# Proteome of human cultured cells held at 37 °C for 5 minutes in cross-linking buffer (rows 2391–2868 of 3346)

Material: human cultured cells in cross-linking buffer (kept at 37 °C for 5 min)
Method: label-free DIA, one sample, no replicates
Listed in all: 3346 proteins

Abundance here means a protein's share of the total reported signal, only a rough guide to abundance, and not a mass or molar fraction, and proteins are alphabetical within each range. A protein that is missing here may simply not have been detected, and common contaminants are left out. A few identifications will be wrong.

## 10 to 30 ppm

| symbol | protein |
| --- | --- |
| ABCB6 | ATP-binding cassette sub-family B member 6 |
| ABHD11 | sn-1-specific diacylglycerol lipase ABHD11 |
| ABHD12 | Lysophosphatidylserine lipase ABHD12 |
| ACBD5 | Acyl-CoA-binding domain-containing protein 5 |
| ACP2 | Lysosomal acid phosphatase |
| ACSS2 | Acetyl-coenzyme A synthetase, cytoplasmic |
| ACTR10 | Actin-related protein 10 |
| ADAM10 | Disintegrin and metalloproteinase domain-containing protein 10 |
| ADD1 | Alpha-adducin |
| ADSS2 | Adenylosuccinate synthetase isozyme 2 |
| AGO4/AGO2/AGO3/… | Protein argonaute-4 |
| AGRN | Agrin |
| AIP | AH receptor-interacting protein |
| AKAP1 | A-kinase anchor protein 1, mitochondrial |
| AKAP9 | A-kinase anchor protein 9 |
| AKR7A2 | Aflatoxin B1 aldehyde reductase member 2 |
| ALDH6A1 | Methylmalonate-semialdehyde/malonate-semialdehyde dehydrogenase [acylating], mitochondrial |
| ALG2 | Alpha-1,3/1,6-mannosyltransferase ALG2 |
| ALKBH5 | RNA demethylase ALKBH5 |
| ANAPC1 | Anaphase-promoting complex subunit 1 |
| ANKLE2 | Ankyrin repeat and LEM domain-containing protein 2 |
| ANLN | Anillin |
| AP1S1 | AP-1 complex subunit sigma-1A |
| APOL2 | Apolipoprotein L2 |
| AQR | RNA helicase aquarius |
| ARAP1 | Arf-GAP with Rho-GAP domain, ANK repeat and PH domain-containing protein 1 |
| ARF6 | ADP-ribosylation factor 6 |
| ARHGAP1 | Rho GTPase-activating protein 1 |
| ARIH1 | E3 ubiquitin-protein ligase ARIH1 |
| ARL6IP4 | ADP-ribosylation factor-like protein 6-interacting protein 4 |
| ARMC10 | Armadillo repeat-containing protein 10 |
| ARPC1A/ARPC1B | Actin-related protein 2/3 complex subunit 1A |
| ATF7IP | Activating transcription factor 7-interacting protein 1 |
| ATP6AP1 | V-type proton ATPase subunit S1 |
| ATP6AP2 | Renin receptor |
| ATP6V1B1/ATP6V1B2 | V-type proton ATPase subunit B, kidney isoform |
| ATP6V1G1 | V-type proton ATPase subunit G 1 |
| ATP6V1H | V-type proton ATPase subunit H |
| ATPAF1 | ATP synthase mitochondrial F1 complex assembly factor 1 |
| AUP1 | Lipid droplet-regulating VLDL assembly factor AUP1 |
| BAG1 | BAG family molecular chaperone regulator 1 |
| BCKDHB | 2-oxoisovalerate dehydrogenase subunit beta, mitochondrial |
| BCKDK | Branched-chain alpha-ketoacid dehydrogenase kinase |
| BCS1L | Mitochondrial chaperone BCS1 |
| BET1 | BET1 homolog |
| BIN1 | Myc box-dependent-interacting protein 1 |
| BIRC6 | Dual E2 ubiquitin-conjugating enzyme/E3 ubiquitin-protein ligase BIRC6 |
| BOLA2 | BolA-like protein 2 |
| BRAP | BRCA1-associated protein |
| BRD4 | Bromodomain-containing protein 4 |
| C11orf54 | Ester hydrolase C11orf54 |
| C1orf122 | Uncharacterized protein C1orf122 |
| C4A/C4B | Complement C4-A |
| C8orf82 | UPF0598 protein C8orf82 |
| CAMK2G | Calcium/calmodulin-dependent protein kinase type II subunit gamma |
| CAV1 | Caveolin-1 |
| CBX8 | Chromobox protein homolog 8 |
| CC2D1A | Coiled-coil and C2 domain-containing protein 1A |
| CCNT1 | Cyclin-T1 |
| CD2AP | CD2-associated protein |
| CDA | Cytidine deaminase |
| CDK2 | Cyclin-dependent kinase 2 |
| CDK5RAP3 | CDK5 regulatory subunit-associated protein 3 |
| CDV3 | Protein CDV3 homolog |
| CDYL | Chromodomain Y-like protein |
| CHID1 | Chitinase domain-containing protein 1 |
| CIAO2A | Cytosolic iron-sulfur assembly component 2A |
| CLCC1 | Chloride channel CLIC-like protein 1 |
| CLIC4 | Chloride intracellular channel protein 4 |
| CLK3 | Dual specificity protein kinase CLK3 |
| CNOT3 | CCR4-NOT transcription complex subunit 3 |
| COA6 | Cytochrome c oxidase assembly factor 6 homolog |
| COBL | Protein cordon-bleu |
| COL12A1 | Collagen alpha-1(XII) chain |
| COL5A1 | Collagen alpha-1(V) chain |
| COPG2 | Coatomer subunit gamma-2 |
| COPS7A | COP9 signalosome complex subunit 7a |
| CRELD2 | Protein disulfide isomerase CRELD2 |
| CRK | Adapter molecule crk |
| CRNKL1 | Crooked neck-like protein 1 |
| CSK | Tyrosine-protein kinase CSK |
| CSNK2B | Casein kinase II subunit beta |
| CSTF1 | Cleavage stimulation factor subunit 1 |
| CSTF2 | Cleavage stimulation factor subunit 2 |
| CTCF | Transcriptional repressor CTCF |
| CUL4B | Cullin-4B |
| CWC27 | Spliceosome-associated protein CWC27 homolog |
| CYRIB | CYFIP-related Rac1 interactor B |
| DAG1 | Dystroglycan 1 |
| DAGLB | Diacylglycerol lipase-beta |
| DBR1 | Lariat debranching enzyme |
| DCAF13 | DDB1- and CUL4-associated factor 13 |
| DCUN1D5 | DCN1-like protein 5 |
| DDB2 | DNA damage-binding protein 2 |
| DDX52 | Probable ATP-dependent RNA helicase DDX52 |
| DERL1 | Derlin-1 |
| DFFA | DNA fragmentation factor subunit alpha |
| DHFR | Dihydrofolate reductase |
| DHPS | Deoxyhypusine synthase |
| DHRS7 | Dehydrogenase/reductase SDR family member 7 |
| DHTKD1 | 2-oxoadipate dehydrogenase complex component E1 |
| DHX32 | Putative pre-mRNA-splicing factor ATP-dependent RNA helicase DHX32 |
| DHX33 | ATP-dependent RNA helicase DHX33 |
| DHX38 | Pre-mRNA-splicing factor ATP-dependent RNA helicase PRP16 |
| DIMT1 | Dimethyladenosine transferase |
| DNAAF5 | Dynein axonemal assembly factor 5 |
| DNAJC1 | DnaJ homolog subfamily C member 1 |
| DNAJC21 | DnaJ homolog subfamily C member 21 |
| DNAJC7 | DnaJ homolog subfamily C member 7 |
| DNAJC9 | DnaJ homolog subfamily C member 9 |
| DOHH | Deoxyhypusine hydroxylase |
| DRG2 | Developmentally-regulated GTP-binding protein 2 |
| DST | Dystonin |
| DSTN | Destrin |
| EFEMP1 | EGF-containing fibulin-like extracellular matrix protein 1 |
| EIF2B3 | Translation initiation factor eIF2B subunit gamma |
| EIF2B5 | Translation initiation factor eIF2B subunit epsilon |
| EMC6 | ER membrane protein complex subunit 6 |
| ENG | Endoglin |
| EPB41 | Protein 4.1 |
| ERBIN | Erbin |
| ERC1 | ELKS/Rab6-interacting/CAST family member 1 |
| ERGIC3 | Endoplasmic reticulum-Golgi intermediate compartment protein 3 |
| ESRP2 | Epithelial splicing regulatory protein 2 |
| EXOC6 | Exocyst complex component 6 |
| EXOSC5 | Exosome complex component RRP46 |
| EXOSC9 | Exosome complex component RRP45 |
| FAF1 | FAS-associated factor 1 |
| FAHD1 | Oxaloacetate tautomerase FAHD1, mitochondrial |
| FAM107B | Protein FAM107B |
| FAM3C | Protein FAM3C |
| FAM91A1 | Protein FAM91A1 |
| FBXO7 | F-box only protein 7 |
| FCF1 | rRNA-processing protein FCF1 homolog |
| FKBP3 | Peptidyl-prolyl cis-trans isomerase FKBP3 |
| FOXRED1 | FAD-dependent oxidoreductase domain-containing protein 1 |
| FTO | Alpha-ketoglutarate-dependent dioxygenase FTO |
| FTSJ1 | tRNA (cytidine(32)/guanosine(34)-2'-O)-methyltransferase |
| GAK | Cyclin-G-associated kinase |
| GATAD2A | Transcriptional repressor p66-alpha |
| GCAT | 2-amino-3-ketobutyrate coenzyme A ligase, mitochondrial |
| GFUS | GDP-L-fucose synthase |
| GLA | Alpha-galactosidase A |
| GMDS | GDP-mannose 4,6 dehydratase |
| GNA11 | Guanine nucleotide-binding protein subunit alpha-11 |
| GNPAT | Dihydroxyacetone phosphate acyltransferase |
| GNPDA1 | Glucosamine-6-phosphate deaminase 1 |
| GNPNAT1 | Glucosamine 6-phosphate N-acetyltransferase |
| GOLIM4 | Golgi integral membrane protein 4 |
| GPAA1 | GPI-anchor transamidase component GPAA1 |
| GTF2E1 | General transcription factor IIE subunit 1 |
| GTF2F2 | General transcription factor IIF subunit 2 |
| GTF3C2 | General transcription factor 3C polypeptide 2 |
| GTPBP3 | 5-taurinomethyluridine-[tRNA] synthase subunit GTPB3, mitochondrial |
| H6PD | GDH/6PGL endoplasmic bifunctional protein |
| HACD3 | Very-long-chain (3R)-3-hydroxyacyl-CoA dehydratase 3 |
| HAGH | Hydroxyacylglutathione hydrolase, mitochondrial |
| HDAC6 | Protein deacetylase HDAC6 |
| HECTD1 | E3 ubiquitin-protein ligase HECTD1 |
| HKDC1 | Hexokinase HKDC1 |
| HM13 | Signal peptide peptidase |
| HNRNPLL | Heterogeneous nuclear ribonucleoprotein L-like |
| HPD | 4-hydroxyphenylpyruvate dioxygenase |
| HPDL | 4-hydroxyphenylpyruvate dioxygenase-like protein |
| HPS3 | BLOC-2 complex member HPS3 |
| HSD17B7 | 3-keto-steroid reductase/17-beta-hydroxysteroid dehydrogenase 7 |
| HSF1 | Heat shock factor protein 1 |
| HSPA13 | Heat shock 70 kDa protein 13 |
| HSPBP1 | Hsp70-binding protein 1 |
| HTATSF1 | 17S U2 SnRNP complex component HTATSF1 |
| IFRD1 | Interferon-related developmental regulator 1 |
| IFRD2 | Interferon-related developmental regulator 2 |
| IGSF8 | Immunoglobulin superfamily member 8 |
| INCENP | Inner centromere protein |
| INPPL1 | Phosphatidylinositol 3,4,5-trisphosphate 5-phosphatase 2 |
| INTS3 | Integrator complex subunit 3 |
| IPO13 | Importin-13 |
| IRAK1 | Interleukin-1 receptor-associated kinase 1 |
| ISOC1 | Isochorismatase domain-containing protein 1 |
| IST1 | IST1 homolog |
| ITGA2 | Integrin alpha-2 |
| ITGA5 | Integrin alpha-5 |
| ITPRID2 | Protein ITPRID2 |
| KANK2 | KN motif and ankyrin repeat domain-containing protein 2 |
| KIF2A | Kinesin-like protein KIF2A |
| KIFC1 | Kinesin-like protein KIFC1 |
| KPNA3 | Importin subunit alpha-4 |
| KPNA4/KPNA3 | Importin subunit alpha-3 |
| KRAS | GTPase KRas |
| LACTB | Serine beta-lactamase-like protein LACTB, mitochondrial |
| LAMC1 | Laminin subunit gamma-1 |
| LAMTOR2 | Ragulator complex protein LAMTOR2 |
| LCLAT1 | Lysocardiolipin acyltransferase 1 |
| LIMS1 | LIM and senescent cell antigen-like-containing domain protein 1 |
| LIMS2/LIMS1 | LIM and senescent cell antigen-like-containing domain protein 2 |
| LONP2 | Lon protease homolog 2, peroxisomal |
| LPGAT1 | Acyl-CoA:lysophosphatidylglycerol acyltransferase 1 |
| LRRC40 | Leucine-rich repeat-containing protein 40 |
| LRWD1 | Leucine-rich repeat and WD repeat-containing protein 1 |
| LXN | Latexin |
| LYAR | Cell growth-regulating nucleolar protein |
| MAK16 | Protein MAK16 homolog |
| MAP2K3/MAP2K6 | Dual specificity mitogen-activated protein kinase kinase 3 |
| MAP7 | Ensconsin |
| MAPK1/MAPK3 | Mitogen-activated protein kinase 1 |
| MARCHF5 | E3 ubiquitin-protein ligase MARCHF5 |
| MASTL | Serine/threonine-protein kinase greatwall |
| MAVS | Mitochondrial antiviral-signaling protein |
| MBD3 | Methyl-CpG-binding domain protein 3 |
| MCCC1 | Methylcrotonoyl-CoA carboxylase subunit alpha, mitochondrial |
| MCTS1 | Malignant T-cell-amplified sequence 1 |
| METTL1 | tRNA (guanine-N(7)-)-methyltransferase |
| MIA2 | Melanoma inhibitory activity protein 2 |
| MIX23 | Protein MIX23 |
| MPHOSPH8 | M-phase phosphoprotein 8 |
| MPI | Mannose-6-phosphate isomerase |
| MPV17 | Mitochondrial inner membrane protein Mpv17 |
| MRM1 | rRNA methyltransferase 1, mitochondrial |
| MRPL1 | Large ribosomal subunit protein uL1m |
| MRPL14 | Large ribosomal subunit protein uL14m |
| MRPL28 | Large ribosomal subunit protein bL28m |
| MRPL32 | Large ribosomal subunit protein bL32m |
| MRPL43 | Large ribosomal subunit protein mL43 |
| MRPL46 | Large ribosomal subunit protein mL46 |
| MRPL50 | Large ribosomal subunit protein mL50 |
| MRPL55 | Large ribosomal subunit protein mL55 |
| MRPL58 | Large ribosomal subunit protein mL62 |
| MRPS21 | Small ribosomal subunit protein bS21m |
| MRPS26 | Small ribosomal subunit protein mS26 |
| MRPS30 | Large ribosomal subunit protein mL65 |
| MSH3 | DNA mismatch repair protein Msh3 |
| MTFP1 | Mitochondrial fission process protein 1 |
| MTPAP | Poly(A) RNA polymerase, mitochondrial |
| NACA4P/NACA | Putative nascent polypeptide-associated complex subunit alpha-like protein |
| NAE1 | NEDD8-activating enzyme E1 regulatory subunit |
| NAGLU | Alpha-N-acetylglucosaminidase |
| NAPG | Gamma-soluble NSF attachment protein |
| NARS2 | Asparaginyl-tRNA synthetase |
| NDC1 | Nucleoporin NDC1 |
| NDRG3 | Protein NDRG3 |
| NDUFAF3 | NADH dehydrogenase [ubiquinone] 1 alpha subcomplex assembly factor 3 |
| NDUFB8 | NADH dehydrogenase [ubiquinone] 1 beta subcomplex subunit 8, mitochondrial |
| NEK9 | Serine/threonine-protein kinase Nek9 |
| NELFCD | Negative elongation factor C/D |
| NES | Nestin |
| NFIC | Nuclear factor 1 C-type |
| NFKB2 | Nuclear factor NF-kappa-B p100 subunit |
| NKRF | NF-kappa-B-repressing factor |
| NMD3 | 60S ribosomal export protein NMD3 |
| NOL11 | Nucleolar protein 11 |
| NOP14 | Nucleolar protein 14 |
| NOP16 | Nucleolar protein 16 |
| NPTN | Neuroplastin |
| NRDC | Nardilysin |
| NT5C2 | Cytosolic purine 5'-nucleotidase |
| NUBP1 | Cytosolic Fe-S cluster assembly factor NUBP1 |
| NUCKS1 | Nuclear ubiquitous casein and cyclin-dependent kinase substrate 1 |
| NUDT19 | Acyl-coenzyme A diphosphatase NUDT19 |
| NUTF2 | Nuclear transport factor 2 |
| ORC3 | Origin recognition complex subunit 3 |
| OSTF1 | Osteoclast-stimulating factor 1 |
| PAGE1 | P antigen family member 1 |
| PAK2/PAK3/PAK1 | Serine/threonine-protein kinase PAK 2 |
| PARD3 | Partitioning defective 3 homolog |
| PARN | Poly(A)-specific ribonuclease PARN |
| PAWR | PRKC apoptosis WT1 regulator protein |
| PCID2 | PCI domain-containing protein 2 |
| PDP1 | [Pyruvate dehydrogenase [acetyl-transferring]]-phosphatase 1, mitochondrial |
| PDRG1 | p53 and DNA damage-regulated protein 1 |
| PEPD | Xaa-Pro dipeptidase |
| PEX14 | Peroxisomal membrane protein PEX14 |
| PEX3 | Peroxisomal biogenesis factor 3 |
| PFDN4 | Prefoldin subunit 4 |
| PFDN5 | Prefoldin subunit 5 |
| PIR | Pirin |
| PITPNB | Phosphatidylinositol transfer protein beta isoform |
| PKP2 | Plakophilin-2 |
| PNPLA2 | Patatin-like phospholipase domain-containing protein 2 |
| POGZ | Pogo transposable element with ZNF domain |
| POLA1 | DNA polymerase alpha catalytic subunit |
| POLG | DNA polymerase subunit gamma-1 |
| POLR1B | DNA-directed RNA polymerase I subunit RPA2 |
| POLR1E | DNA-directed RNA polymerase I subunit RPA49 |
| POLRMT | DNA-directed RNA polymerase, mitochondrial |
| POM121/POM121C | Nuclear envelope pore membrane protein POM 121 |
| PPAN | Suppressor of SWI4 1 homolog |
| PPIG | Peptidyl-prolyl cis-trans isomerase G |
| PPL | Periplakin |
| PPP1R10 | Serine/threonine-protein phosphatase 1 regulatory subunit 10 |
| PPP1R2/PPP1R2B | Protein phosphatase inhibitor 2 |
| PPP6R1 | Serine/threonine-protein phosphatase 6 regulatory subunit 1 |
| PPP6R2 | Serine/threonine-protein phosphatase 6 regulatory subunit 2 |
| PRCC | Proline-rich protein PRCC |
| PRIM1 | DNA primase small subunit |
| PRKAA1/PRKAA2 | 5'-AMP-activated protein kinase catalytic subunit alpha-1 |
| PRKCD | Protein kinase C delta type |
| PRKRA | Interferon-inducible double-stranded RNA-dependent protein kinase activator A |
| PROCR | Endothelial protein C receptor |
| PSMB9 | Proteasome subunit beta type-9 |
| PSMD10 | 26S proteasome non-ATPase regulatory subunit 10 |
| PSME3IP1 | PSME3-interacting protein |
| PSMG3 | Proteasome assembly chaperone 3 |
| PTGR3 | Prostaglandin reductase 3 |
| PTPN23 | Tyrosine-protein phosphatase non-receptor type 23 |
| PTRH1 | Peptidyl-tRNA hydrolase |
| PURA | Transcriptional activator protein Pur-alpha |
| QRICH1 | Transcriptional regulator QRICH1 |
| QTRT1 | Queuine tRNA-ribosyltransferase catalytic subunit 1 |
| RAB11FIP5 | Rab11 family-interacting protein 5 |
| RAB31 | Ras-related protein Rab-31 |
| RAB34 | Ras-related protein Rab-34 |
| RAB3GAP1 | Rab3 GTPase-activating protein catalytic subunit |
| RAB3GAP2 | Rab3 GTPase-activating protein non-catalytic subunit |
| RACGAP1 | Rac GTPase-activating protein 1 |
| RANBP3 | Ran-binding protein 3 |
| RAPGEF6 | Rap guanine nucleotide exchange factor 6 |
| RBM12B | RNA-binding protein 12B |
| RBM19 | Probable RNA-binding protein 19 |
| RBM22 | Pre-mRNA-splicing factor RBM22 |
| RBM26 | RNA-binding protein 26 |
| RBM3 | RNA-binding protein 3 |
| RBM33 | RNA-binding protein 33 |
| RBM34 | RNA-binding protein 34 |
| RBM4 | RNA-binding protein 4 |
| RBM42 | RNA-binding protein 42 |
| RBM47 | RNA-binding protein 47 |
| RCL1 | RNA 3'-terminal phosphate cyclase-like protein |
| REEP6 | Receptor expression-enhancing protein 6 |
| REPIN1 | DNA-binding protein REPIN1 |
| RGPD1/RGPD2/RANBP2 | RANBP2-like and GRIP domain-containing protein 1 |
| RING1 | E3 ubiquitin-protein ligase RING1 |
| RNF113A | E3 ubiquitin-protein ligase RNF113A |
| RNF2 | E3 ubiquitin-protein ligase RING2 |
| ROBO1 | Roundabout homolog 1 |
| RPL22L1 | Ribosomal protein eL22-like |
| RPL7L1 | Ribosomal protein uL30-like |
| RPP25 | Ribonuclease P protein subunit p25 |
| RPP40 | Ribonuclease P protein subunit p40 |
| RPRD2 | Regulation of nuclear pre-mRNA domain-containing protein 2 |
| RPS6KA1 | Ribosomal protein S6 kinase alpha-1 |
| RPS6KA3 | Ribosomal protein S6 kinase alpha-3 |
| RPTOR | Regulatory-associated protein of mTOR |
| RRP1 | Ribosomal RNA processing protein 1 homolog A |
| RSF1 | Remodeling and spacing factor 1 |
| RTCA | RNA 3'-terminal phosphate cyclase |
| RTN4IP1 | NAD(P)H oxidoreductase RTN4IP1, mitochondrial |
| RUFY1 | RUN and FYVE domain-containing protein 1 |
| SCAF1 | Splicing factor, arginine/serine-rich 19 |
| SCD | Stearoyl-CoA desaturase |
| SDF2 | Stromal cell-derived factor 2 |
| SDHAF2 | Succinate dehydrogenase assembly factor 2, mitochondrial |
| SEPTIN6 | Septin-6 |
| SF3B4 | Splicing factor 3B subunit 4 |
| SH3GLB1 | Endophilin-B1 |
| SH3KBP1 | SH3 domain-containing kinase-binding protein 1 |
| SIL1 | Nucleotide exchange factor SIL1 |
| SLC12A4/SLC12A6/SLC12A5 | Solute carrier family 12 member 4 |
| SLC16A1 | Monocarboxylate transporter 1 |
| SLC16A3 | Monocarboxylate transporter 4 |
| SLC25A19 | Mitochondrial thiamine pyrophosphate carrier |
| SLC2A1 | Solute carrier family 2, facilitated glucose transporter member 1 |
| SLC30A1 | Proton-coupled zinc antiporter SLC30A1 |
| SMARCB1 | SWI/SNF-related matrix-associated actin-dependent regulator of chromatin subfamily B member 1 |
| SMARCE1 | SWI/SNF-related matrix-associated actin-dependent regulator of chromatin subfamily E member 1 |
| SNAP23 | Synaptosomal-associated protein 23 |
| SNAP29 | Synaptosomal-associated protein 29 |
| SNRNP27 | U4/U6.U5 small nuclear ribonucleoprotein 27 kDa protein |
| SNRPC | U1 small nuclear ribonucleoprotein C |
| SNX6 | Sorting nexin-6 |
| SPTLC1 | Serine palmitoyltransferase 1 |
| SQLE | Squalene monooxygenase |
| SRBD1 | S1 RNA-binding domain-containing protein 1 |
| SRPK2 | SRSF protein kinase 2 |
| STAM | Signal transducing adapter molecule 1 |
| STX4 | Syntaxin-4 |
| SUGT1 | Protein SGT1 homolog |
| SULT1A4/SULT1A3 | Sulfotransferase 1A4 |
| SUPT6H | Transcription elongation factor SPT6 |
| SYAP1 | Synapse-associated protein 1 |
| TAMM41 | Phosphatidate cytidylyltransferase, mitochondrial |
| TBC1D9B | TBC1 domain family member 9B |
| TELO2 | Telomere length regulation protein TEL2 homolog |
| TERF2IP | Telomeric repeat-binding factor 2-interacting protein 1 |
| TFIP11 | Tuftelin-interacting protein 11 |
| TGFBR1 | TGF-beta receptor type-1 |
| THOC3 | THO complex subunit 3 |
| THOC6 | THO complex subunit 6 |
| THOC7 | THO complex subunit 7 |
| TIGAR | Fructose-2,6-bisphosphatase TIGAR |
| TIMM10 | Mitochondrial import inner membrane translocase subunit Tim10 |
| TIMM23 | Mitochondrial import inner membrane translocase subunit Tim23 |
| TIPRL | TIP41-like protein |
| TLE3 | Transducin-like enhancer protein 3 |
| TM9SF1 | Transmembrane 9 superfamily member 1 |
| TMED2 | Transmembrane emp24 domain-containing protein 2 |
| TMED3 | Transmembrane emp24 domain-containing protein 3 |
| TMEM165 | Putative divalent cation/proton antiporter TMEM165 |
| TMEM209 | Transmembrane protein 209 |
| TMEM43 | Transmembrane protein 43 |
| TMEM65 | Transmembrane protein 65 |
| TMSB4X | Thymosin beta-4 |
| TNFRSF10B | Tumor necrosis factor receptor superfamily member 10B |
| TOM1 | Target of Myb1 membrane trafficking protein |
| TOR1AIP2 | Torsin-1A-interacting protein 2 |
| TPBG | Trophoblast glycoprotein |
| TRABD | TraB domain-containing protein |
| TREX1 | Three-prime repair exonuclease 1 |
| TRMT11 | tRNA (guanine(10)-N(2))-methyltransferase TRMT11 |
| TRMT6 | tRNA (adenine(58)-N(1))-methyltransferase non-catalytic subunit TRM6 |
| TSNAX | Translin-associated protein X |
| TTI1 | TELO2-interacting protein 1 homolog |
| TUBGCP2 | Gamma-tubulin complex component 2 |
| TWF1 | Twinfilin-1 |
| TWF2 | Twinfilin-2 |
| TXLNA | Alpha-taxilin |
| TXNIP | Thioredoxin-interacting protein |
| TXNL1 | Thioredoxin-like protein 1 |
| TYMS | Thymidylate synthase |
| TYSND1 | Peroxisomal leader peptide-processing protease |
| UACA | Uveal autoantigen with coiled-coil domains and ankyrin repeats |
| UBA5 | Ubiquitin-like modifier-activating enzyme 5 |
| UBXN4 | UBX domain-containing protein 4 |
| UCK2 | Uridine-cytidine kinase 2 |
| UPF3B | Regulator of nonsense transcripts 3B |
| USE1 | Vesicle transport protein USE1 |
| USP47 | Ubiquitin carboxyl-terminal hydrolase 47 |
| USP8 | Ubiquitin carboxyl-terminal hydrolase 8 |
| UTP14C/UTP14A | U3 small nucleolar RNA-associated protein 14 homolog C |
| UTRN | Utrophin |
| VAC14 | Protein VAC14 homolog |
| VAMP2/VAMP3 | Vesicle-associated membrane protein 2 |
| VAMP7 | Vesicle-associated membrane protein 7 |
| VCPIP1 | Deubiquitinating protein VCPIP1 |
| VPS13C | Intermembrane lipid transfer protein VPS13C |
| VPS18 | Vacuolar protein sorting-associated protein 18 homolog |
| VPS45 | Vacuolar protein sorting-associated protein 45 |
| VPS51 | Vacuolar protein sorting-associated protein 51 homolog |
| VTA1 | Vacuolar protein sorting-associated protein VTA1 homolog |
| WAPL | Wings apart-like protein homolog |
| WASHC5 | WASH complex subunit 5 |
| XPC | DNA repair protein complementing XP-C cells |
| XRN1 | 5'-3' exoribonuclease 1 |
| YTHDC2 | 3'-5' RNA helicase YTHDC2 |
| YTHDF3 | YTH domain-containing family protein 3 |
| YY2/ZFP42/YY1 | Transcription factor YY2 |
| ZC3H11A | Zinc finger CCCH domain-containing protein 11A |
| ZCRB1 | Zinc finger CCHC-type and RNA-binding motif-containing protein 1 |
| ZDHHC5 | Palmitoyltransferase ZDHHC5 |
| ZNRD2 | Protein ZNRD2 |
| ZW10 | Centromere/kinetochore protein zw10 homolog |

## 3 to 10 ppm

| gene | name |
| --- | --- |
| ABCC1 | Multidrug resistance-associated protein 1 |
| ANAPC5 | Anaphase-promoting complex subunit 5 |
| ARAF | Serine/threonine-protein kinase A-Raf |
| ATG9A | Autophagy-related protein 9A |
| BRD2 | Bromodomain-containing protein 2 |
| COG5 | Conserved oligomeric Golgi complex subunit 5 |
| GID8 | Glucose-induced degradation protein 8 homolog |
| GRN | Progranulin |
| HEXIM1 | Protein HEXIM1 |
| HEXIM2 | Protein HEXIM2 |
| HMG20A | High mobility group protein 20A |
| JADE3 | Protein Jade-3 |
| LARP1B/LARP1 | La-related protein 1B |
| LRRC47 | Leucine-rich repeat-containing protein 47 |
| MICU2 | Calcium uptake protein 2, mitochondrial |
| MLH1 | DNA mismatch repair protein Mlh1 |
| PANK4 | 4'-phosphopantetheine phosphatase |
| PARS2 | Probable proline--tRNA ligase, mitochondrial |
| RSRC2 | Arginine/serine-rich coiled-coil protein 2 |
| SCYL2 | SCY1-like protein 2 |
| SHCBP1 | SHC SH2 domain-binding protein 1 |
| SLC39A14 | Metal cation symporter ZIP14 |
| SMAP2 | Stromal membrane-associated protein 2 |
| SNTB2 | Beta-2-syntrophin |
| SOWAHC | Ankyrin repeat domain-containing protein SOWAHC |
| TXLNG | Gamma-taxilin |
| WDR55 | WD repeat-containing protein 55 |
| ZC3H15 | Zinc finger CCCH domain-containing protein 15 |